== Small ribosomal subunit protein uS15 (rps13), Xenopus laevis ==

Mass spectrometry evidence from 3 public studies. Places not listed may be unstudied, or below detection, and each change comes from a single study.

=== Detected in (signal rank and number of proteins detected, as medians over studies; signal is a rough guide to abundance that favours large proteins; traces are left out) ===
- oocytes | no. 120 of 5100 (1 study)
- animal cap blastomeres | no. 97 of 740 (1 study)

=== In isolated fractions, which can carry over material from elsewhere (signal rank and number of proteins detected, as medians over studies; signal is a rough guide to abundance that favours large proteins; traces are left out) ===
- egg extract, sucrose gradient fraction | no. 63 of 2000 (1 study)